Chlorocebus sabaeus CNOT2 (CCR4-NOT transcription complex subunit 2)

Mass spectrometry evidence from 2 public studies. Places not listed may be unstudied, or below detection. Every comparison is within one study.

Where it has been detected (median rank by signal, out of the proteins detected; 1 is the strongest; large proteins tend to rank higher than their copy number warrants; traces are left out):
• Vero E6 cells | rank 3100 of 6100 (1 study)
• Vero E6 cells (Chlorocebus sabaeus with Severe acute respiratory syndrome coronavirus 2) | rank 3200 of 6100 (1 study)
• COS-7 cells | rank 4400 of 7900 (1 study)